# Phosphorylation sites in Mycobacterium smegmatis overexpressing kinase-dead M. tuberculosis PknB K40M versus empty vector

PknB is an essential serine/threonine protein kinase of mycobacteria, with extracellular PASTA domains, that controls cell growth, division and cell envelope synthesis. Here the Mycobacterium tuberculosis enzyme carrying the K40M substitution, which removes the catalytic lysine needed to bind ATP and so inactivates the kinase, was overexpressed from a plasmid in M. smegmatis mc2155. Phosphopeptides from whole-cell digests were enriched on titanium dioxide and quantified label-free against cells carrying the empty vector.

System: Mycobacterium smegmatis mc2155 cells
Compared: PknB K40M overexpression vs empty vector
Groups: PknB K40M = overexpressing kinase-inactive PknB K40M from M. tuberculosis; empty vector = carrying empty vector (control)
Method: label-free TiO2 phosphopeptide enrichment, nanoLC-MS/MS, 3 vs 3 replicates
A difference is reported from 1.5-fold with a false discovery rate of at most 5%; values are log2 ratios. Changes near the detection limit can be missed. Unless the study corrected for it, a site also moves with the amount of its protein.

Of 293 phosphorylation sites compared, 1 was higher and none lower in “PknB K40M” than in “empty vector”.

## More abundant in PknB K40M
Serine/threonine-protein kinase PknB (pknB T309) [P9WI81]: +9.3, q=2e-05.

The site that rises, threonine 309 of PknB, lies on the overexpressed protein itself, so its increase mainly reflects the abundance of the plasmid-encoded kinase. Its phosphorylation despite the inactivating mutation suggests modification in trans by other kinases.